# ZNF787 Zinc finger protein 787 in Homo sapiens [Q6DD87] (entries 1 to 177 of 354)

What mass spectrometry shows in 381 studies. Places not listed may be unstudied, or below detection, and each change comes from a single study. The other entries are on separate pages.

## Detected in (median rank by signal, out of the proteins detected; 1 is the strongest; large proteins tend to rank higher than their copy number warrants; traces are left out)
• OCI cells | rank 800 of 2900 (1 study)
• cancer cell lines | rank 1300 of 7300 (1 study)
• CD34+ hematopoietic stem/progenitor cells | rank 1500 of 7000 (1 study)
• MDA-MB-468 cells | rank 2100 of 11000 (1 study)
• DAOY cells | rank 1800 of 7000 (1 study)
• MD55A3 cells | rank 1900 of 7700 (1 study)
• LS180 cells | rank 2400 of 11000 (1 study)
• SK-MEL-147 cells | rank 2100 of 8000 (1 study)
• MO3.13 cells | rank 980 of 1600 (1 study)
• BLM cells | rank 2200 of 7700 (1 study)
• Huh7 cells (Homo sapiens with SARS coronavirus) | rank 2000 of 6500 (1 study)
• HCCLM3 cells | rank 1900 of 5800 (1 study)
• D283 Med cells | rank 2500 of 9600 (1 study)
• SK-MEL-28 cells | rank 2700 of 11000 (1 study)
• acute myeloid leukemia cells | rank 1700 of 4300 (1 study)
• HEK293T cells (Homo sapiens with Severe acute respiratory syndrome coronavirus 2) | rank 2000 of 5200 (1 study)
• Huh7 cells | rank 2400 of 7500 (6 studies, 1700 to 4300)
• 1321N1 cells | rank 2900 of 11000 (1 study)
• neurons | rank 2200 of 5800 (1 study)
• neural progenitor cells | rank 2400 of 7300 (3 studies, 2300 to 4500)
• mobilized peripheral blood CD34+ cells | rank 2600 of 8300 (1 study)
• Hep3B2.1-7 cells | rank 2400 of 6600 (1 study)
• SW480 and SW620 cells | rank 1800 of 3700 (1 study)
• SK-N-SH cells (Homo sapiens with Severe acute respiratory syndrome coronavirus 2) | rank 2100 of 4600 (1 study)
• Merkel cell carcinoma xenograft tumor (Homo sapiens with Mus musculus) | rank 3100 of 11000 (1 study)
• A549-ACE2 cells (Homo sapiens with Severe acute respiratory syndrome coronavirus 2) | rank 2300 of 5700 (1 study)
• Huh7 cells (Homo sapiens with MERS coronavirus) | rank 2500 of 6900 (1 study)
• patient-derived glioblastoma cells | rank 2000 of 4100 (1 study)
• A549-ACE2 cells (Homo sapiens with Severe acute respiratory syndrome-related coronavirus) | rank 2300 of 5700 (1 study)
• THP-1 cells | rank 2500 of 6100 (6 studies, 850 to 3100)
• SK-MEL-2 cells | rank 2500 of 6600 (1 study)
• A549 cells (Homo sapiens with Human adenovirus C serotype 5) | rank 2400 of 5600 (1 study)
• T2 cells | rank 2200 of 4700 (1 study)
• peripheral blood leukocytes | rank 2000 of 4100 (1 study)
• double-positive cells | rank 2400 of 5800 (1 study)
• Huh7 cells (Homo sapiens with Severe acute respiratory syndrome coronavirus 2) | rank 2400 of 5900 (2 studies, 2300 to 2600)
• SNU-C5 cells (Homo sapiens with Escherichia coli) | rank 3000 of 9100 (1 study)
• A549-ACE2 cells | rank 2400 of 5700 (1 study)
• induced hepatocytes | rank 2400 of 5900 (1 study)
• 293T cells (Homo sapiens with Severe acute respiratory syndrome coronavirus 2) | rank 2800 of 7600 (1 study)
• A549 cells (Homo sapiens with Influenza B virus) | rank 2300 of 5300 (1 study)
• 293T cells | rank 2800 of 7600 (1 study)
• low-grade serous ovarian carcinoma cell lines | rank 2400 of 5500 (1 study)
• SNU-C5 cells | rank 2900 of 8000 (1 study)
• leukemic stem/progenitor cells | rank 2900 of 7800 (1 study)
• SK-N-BE(2) cells | rank 2600 of 6000 (1 study)
• LPS141 cells | rank 2700 of 6600 (1 study)
• neutrophils | rank 2400 of 5000 (1 study)
• NCI-H1975 cells | rank 3000 of 7900 (1 study)
• A549 cells (Homo sapiens with Severe acute respiratory syndrome coronavirus 2) | rank 2300 of 4500 (3 studies, 2200 to 5200)
• OCI-AML2 cells | rank 2500 of 5200 (2 studies, 1800 to 3200)
• BE(2)-C cells | rank 3000 of 7400 (1 study)
• diffuse intrinsic pontine glioma cells | rank 1800 of 2600 (1 study)
• induced pluripotent stem cells | rank 3100 of 7900 (11 studies, middle half 2900 to 3200)
• EBC-1 cells | rank 2900 of 7100 (1 study)
• RH36 cells | rank 2300 of 4300 (1 study)
• VCaP cells | rank 2800 of 6300 (2 studies, 2300 to 3400)
• AML cells | rank 2900 of 6600 (1 study)
• QBI-293 cells | rank 3000 of 7000 (1 study)
• RD cells | rank 3200 of 7700 (2 studies, 2000 to 4400)
• PC-3 cells | rank 3200 of 7500 (5 studies, 2200 to 4500)
• MV4-11 cells | rank 2900 of 6300 (4 studies, 1300 to 3800)
• BxPC-3 cells | rank 2100 of 3400 (2 studies)
• lentoid bodies | rank 3500 of 8700 (1 study)
• RKO cells | rank 3200 of 7300 (3 studies, 1800 to 3500)
• Ramos cells | rank 3100 of 6700 (2 studies, 1600 to 4500)
• HK-2 cells (Homo sapiens with Severe acute respiratory syndrome coronavirus 2) | rank 2500 of 4300 (1 study)
• A-498 cells | rank 3200 of 7400 (1 study)
• brainstem organoids | rank 2100 of 3000 (1 study)
• PEO1 cells | rank 3000 of 6300 (1 study)
• telencephalic organoids | rank 2900 of 5900 (1 study)
• MM.1S cells | rank 2700 of 5300 (4 studies, 2000 to 3500)
• bone marrow plasma cells | rank 2700 of 4900 (2 studies, 1400 to 3900)
• peripheral blood AML blasts | rank 2800 of 5500 (1 study)
• H460 cells | rank 2600 of 4800 (2 studies, 2000 to 3200)
• TIG-3 cells | rank 3100 of 6700 (1 study)
• A431 cells | rank 3400 of 8000 (2 studies, 3300 to 3500)
• BeWo b30 cells | rank 2400 of 4000 (1 study)
• AC16 cells (Homo sapiens with Severe acute respiratory syndrome coronavirus 2) | rank 2500 of 4400 (1 study)
• KM12C cells | rank 3200 of 6800 (1 study)
• PANC-1 cells | rank 3400 of 7800 (3 studies, 3400 to 4900)
• OCI-AML3 cells | rank 2800 of 5200 (2 studies, 1800 to 3700)
• HepG2 cells | rank 3400 of 7800 (11 studies, middle half 3000 to 4400)
• HEL92.1.7 cells | rank 2900 of 5800 (1 study)
• KM12 cells | rank 3200 of 6700 (1 study)
• A549 cells (Homo sapiens with Influenza A virus) | rank 3600 of 8600 (3 studies, 3100 to 3700)
• embryonic stem cells | rank 3300 of 7200 (5 studies, 1700 to 6000)
• SW620 cells | rank 3200 of 6800 (3 studies, 2400 to 3300)
• THP-1 cells (Homo sapiens with Semliki Forest virus) | rank 2800 of 4900 (1 study)
• KMS-34 cells | rank 2700 of 4700 (1 study)
• SW480 cells | rank 3300 of 6900 (7 studies, 2400 to 5500)
• NCI-H2030 cells | rank 3500 of 7900 (1 study)
• EOL-1 cells | rank 3000 of 5900 (1 study)
• colorectal cancer organoid cells | rank 2700 of 4700 (2 studies, 1400 to 4100)
• U1 cells (Homo sapiens with Human immunodeficiency virus 1) | rank 3200 of 6400 (1 study)
• HL-60 cells | rank 2700 of 4600 (2 studies, 2400 to 3000)
• kidney organoids | rank 2600 of 4200 (1 study)
• induced neurons | rank 3800 of 8700 (2 studies, 3400 to 4100)
• iPSC-derived neuronal cells | rank 3500 of 7600 (1 study)
• mesenchymal stem cells | rank 3500 of 7500 (1 study)
• OV81.2 cells | rank 3400 of 7200 (1 study)
• PSN1 cells | rank 3800 of 8900 (1 study)
• trophectoderm-like cells | rank 3800 of 8600 (1 study)
• TEX cells | rank 3400 of 6800 (1 study)
• iPSC-derived midbrain progenitor cells | rank 3300 of 6700 (1 study)
• monocytes | rank 2600 of 3900 (1 study)
• NCI-H292 cells | rank 3200 of 6000 (1 study)
• U937 cells | rank 3200 of 5800 (5 studies, 2500 to 3700)
• HCT116 cells | rank 3400 of 6700 (16 studies, middle half 3300 to 3900)
• OV231 cells | rank 3500 of 7200 (1 study)
• H9 embryonic stem cells | rank 2800 of 4600 (1 study)
• LNCaP cells | rank 3700 of 7800 (2 studies, 3100 to 4300)
• skin tumor | rank 3400 of 6500 (1 study)
• PLB-985 cells | rank 3200 of 5900 (1 study)
• RC-K8 cells | rank 3700 of 7800 (1 study)
• hESC-derived organoids | rank 3600 of 7200 (1 study)
• giant cell tumor of bone cells | rank 3600 of 7000 (1 study)
• colon cancer cells | rank 3300 of 6100 (1 study)
• peripheral blood leukemia cells | rank 3200 of 5600 (3 studies, 2700 to 3600)
• memory T cells | rank 3200 of 5500 (1 study)
• pluripotent stem cells | rank 3200 of 5600 (1 study)
• WaGa cells (Homo sapiens with Merkel cell polyomavirus) | rank 2700 of 4000 (1 study)
• PNT1A cells | rank 3100 of 5300 (1 study)
• MEG-01 cells | rank 3700 of 7300 (2 studies, 3200 to 4200)
• iPSC-derived astrocytes (Homo sapiens with JC polyomavirus) | rank 3800 of 7600 (1 study)
• UM-UC-3 cells | rank 3100 of 5200 (1 study)
• SET-2 cells | rank 3300 of 5900 (1 study)
• MIA PaCa-2 cells | rank 3500 of 6500 (4 studies, 1600 to 5700)
• ovarian tumor | rank 3900 of 8100 (2 studies, 3800 to 4000)
• K562 cells | rank 3600 of 6900 (16 studies, middle half 2700 to 4200)
• A375 cells | rank 3500 of 6500 (8 studies, middle half 2900 to 4500)
• bladder cancer cell lines | rank 3100 of 4900 (1 study)
• HEK293T cells | rank 3500 of 6400 (17 studies, middle half 2700 to 4400)
• Mono-Mac-6 cells | rank 3400 of 6000 (1 study)
• NT2-D1 cells | rank 3000 of 4800 (1 study)
• HMy2.C1R cells | rank 3900 of 7700 (1 study)
• ML-2 cells | rank 3400 of 5800 (1 study)
• blood neutrophils | rank 3100 of 4800 (2 studies, 3000 to 3200)
• Kasumi-1 cells | rank 3200 of 5200 (2 studies, 3100 to 3300)
• Caco-2 cells (Homo sapiens with Severe acute respiratory syndrome coronavirus 2) | rank 3500 of 6100 (2 studies, 3300 to 3800)
• CD4+CCR6+ T cells | rank 3200 of 5000 (1 study)
• naive T cells | rank 3300 of 5400 (1 study)
• microglia | rank 3800 of 7200 (1 study)
• Caco-2 cells | rank 3700 of 6800 (3 studies, 2800 to 4600)
• HAP1 cells | rank 3800 of 7100 (7 studies, 2400 to 5200)
• HUVEC-CS cells | rank 3500 of 5900 (1 study)
• HFFF-TERT fibroblasts (Homo sapiens with human cytomegalovirus) | rank 3900 of 7300 (1 study)
• MM6 cells | rank 3500 of 5900 (1 study)
• HEK293 cells | rank 3900 of 7200 (22 studies, middle half 3200 to 4400)
• jejunal enteroids | rank 3800 of 6700 (1 study)
• KG-1a cells | rank 3600 of 6000 (1 study)
• U-87 MG cells | rank 4100 of 7900 (2 studies, 3700 to 4500)
• LGG275 astrocytoma cells | rank 3400 of 5300 (1 study)
• BT-20 cells | rank 4200 of 8100 (1 study)
• brain organoids (Homo sapiens with Oropouche virus) | rank 3400 of 5200 (1 study)
• lymphoma cell lines | rank 4500 of 9100 (1 study)
• AML blasts | rank 3600 of 5800 (2 studies, 3100 to 4000)
• cervical squamous cell carcinoma cells | rank 3800 of 6300 (1 study)
• cerebral organoids | rank 4100 of 7500 (3 studies, 3200 to 4300)
• medulloblastoma tumor | rank 4300 of 8300 (1 study)
• MCF7 and T47D cells | rank 4100 of 7400 (1 study)
• osteosarcoma cells | rank 4000 of 7100 (1 study)
• cortical organoids | rank 3300 of 4900 (1 study)
• LM3 cells | rank 3500 of 5300 (1 study)
• MOLM-13 cells | rank 3600 of 5800 (3 studies, 1500 to 4800)
• PL-21 cells | rank 3600 of 5700 (1 study)
• SK-OV-3 cells | rank 3300 of 4800 (1 study)
• 22Rv1 cells | rank 3400 of 5100 (3 studies, 2800 to 3500)
• monocyte-derived macrophages | rank 3600 of 5700 (1 study)
• NCI-H660 cells | rank 4700 of 9500 (1 study)
• JJN-3 cells | rank 4400 of 8400 (1 study)
• T-REx-293 cells | rank 4500 of 8900 (1 study)
• SIG-M5 cells | rank 3700 of 5800 (1 study)
• HT-29 cells | rank 4400 of 8300 (4 studies, 1900 to 4800)
• KCNR cells | rank 4500 of 8700 (1 study)
• SNU-423 cells | rank 4000 of 6600 (1 study)
• UT-7 cells | rank 3700 of 5900 (1 study)